## Amino acids, amines and related polar metabolites in human right ventricular myocardium from non-diseased donor hearts

Right ventricular muscle was taken from the lateral wall of human donor hearts that were healthy but unsuitable for transplantation. It was collected during surgery rather than post-mortem and snap-frozen. The right ventricle pumps blood to the lungs at much lower pressure than the left, and it has a distinct developmental origin. Polar metabolites were quantified by targeted HILIC LC-MS/MS against a predefined panel.

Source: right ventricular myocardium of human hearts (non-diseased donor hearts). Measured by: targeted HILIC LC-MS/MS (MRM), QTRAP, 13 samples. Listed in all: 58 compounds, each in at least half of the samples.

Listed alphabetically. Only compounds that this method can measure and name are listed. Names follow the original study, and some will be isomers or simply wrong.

- 1-Methylhistamine
- 2-Methylbutyrylcarnitine
- 5-Aminolevulinic acid
- 5-Hydroxyindoleacetic acid
- Acetoacetic acid
- Acetylcholine
- Adenosine
- ADMA
- Alanine
- Aminoadipic acid
- Anserine
- Arginine
- Asparagine
- Aspartic acid
- beta-Alanine
- Betaine
- cAMP
- CAR 2:0
- CAR 4:0
- Carnitine
- Carnosine
- Choline
- Citrulline
- Creatine
- Cysteamine
- Deoxyadenosine
- Deoxycytidine
- Glutamic acid
- Glutamine
- Glycine
- Histamine
- Histidine
- Homocysteine
- Homoserine
- Isoleucine
- Kynurenic acid
- Leucine
- Lysine
- Methionine
- N-Acetylglutamine
- NG-Monomethylarginine
- Ornithine
- Phenylalanine
- Proline
- Purine
- Pyridoxine
- Serine
- Serotonin
- Spermine
- Taurine
- Threonine
- Thyroxine
- trans-4-Hydroxyproline
- Trimethylamine N-oxide
- Tryptophan
- Tyrosine
- Uridine
- Valine

The measured set is fixed by the assay. It covers amino acids, short-chain acylcarnitines, nucleosides, polyamines and muscle dipeptides such as carnosine and anserine. Circulating compounds such as thyroxine likely reflect blood within the myocardium.